# Rattus norvegicus Nop14 NOP14 nucleolar protein

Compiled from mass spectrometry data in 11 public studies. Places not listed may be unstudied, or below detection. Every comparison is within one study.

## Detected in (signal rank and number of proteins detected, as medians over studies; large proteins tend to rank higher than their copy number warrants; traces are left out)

  heart primordium [rank 780 of 7200 (1 study)]
  R28 cells [rank 660 of 4200 (1 study)]
  primitive heart tube [rank 1100 of 7100 (1 study)]
  INS-1 cells [rank 2000 of 5000 (1 study)]
  RCS cells [rank 1900 of 3400 (1 study)]
  INS-1E cells [rank 4600 of 10000 (1 study)]
  cardiomyocytes [rank 3600 of 5500 (1 study)]
  bone marrow mesenchymal stromal cells [rank 4200 of 7300 (1 study)]
  NR8383 cells [rank 4100 of 6000 (1 study)]

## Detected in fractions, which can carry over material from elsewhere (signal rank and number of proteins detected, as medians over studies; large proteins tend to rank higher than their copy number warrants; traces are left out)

  INS-1E cells, nucleus [rank 1800 of 9300 (1 study)]

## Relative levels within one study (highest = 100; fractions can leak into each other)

  fractions of INS-1E cells: nucleus 100, membranes 26, whole 20, cytoplasm 5

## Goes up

  colonic epithelial cells isolated from male Wistar Munich rats | bile acid diet (1% w/w, 10 days) vs control diet | 1.4x (n=5)
  lung tissue of rats | 24 h after oleic acid vs before treatment | 1.5x (n=3)
  neonatal rat ventricular myocytes in culture | Tbx18 transduction vs GFP transduction | 1.5x (n=5)

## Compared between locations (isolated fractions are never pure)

  Rattus norvegicus INS-1E cells | cytoplasm vs total lysate | 5.6x lower (n=3)
  Rattus norvegicus INS-1E cells | nucleus vs total lysate | 4.9x higher (n=3)